# HIBADH, 3-hydroxyisobutyrate dehydrogenase, Gallus gallus

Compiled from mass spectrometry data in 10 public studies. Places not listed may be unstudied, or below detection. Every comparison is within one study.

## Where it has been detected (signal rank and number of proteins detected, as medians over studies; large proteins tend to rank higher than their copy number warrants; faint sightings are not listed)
liver  #410 of 3300 (2 studies, 290 to 530)
breast muscle  #580 of 1300 (1 study)
DT40 cells  #1200 of 5100 (2 studies, 780 to 1700)
midbrain  #1500 of 5800 (1 study)
brain  #2200 of 6300 (1 study)
embryonic fibroblasts  #1400 of 2300 (1 study)
chondrogenic micromass culture  #2500 of 5900 (1 study)

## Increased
day 15 vs day 1 of chondrogenic culture [chondrogenic micromass cultures from chicken embryonic limb bud chondroprogenitor cells]: 2.6x (n=3)
day 6 vs day 1 of chondrogenic culture [chondrogenic micromass cultures from chicken embryonic limb bud chondroprogenitor cells]: 1.9x (n=3)

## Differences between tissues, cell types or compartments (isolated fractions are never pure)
migrasomes (trypsin) vs cell body [Gallus gallus embryo cells]: 2x higher (n=2)